# orion (LD24308p), Drosophila melanogaster

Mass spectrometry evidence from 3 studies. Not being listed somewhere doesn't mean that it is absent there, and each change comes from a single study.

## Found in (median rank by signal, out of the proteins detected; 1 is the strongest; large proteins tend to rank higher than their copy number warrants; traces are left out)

- prepupa	no. 2600 of 6900 (1 study)
- larva	no. 3200 of 5100 (2 studies, 2800 to 3600)

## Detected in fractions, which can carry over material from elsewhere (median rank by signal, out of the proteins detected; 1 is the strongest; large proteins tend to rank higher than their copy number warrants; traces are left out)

- L2-4 cells, soluble nuclear extract	no. 710 of 3800 (1 study)
- L2-4 cells, chromatin	no. 820 of 3400 (1 study)
- L2-4 cells, membranes	no. 1100 of 3900 (1 study)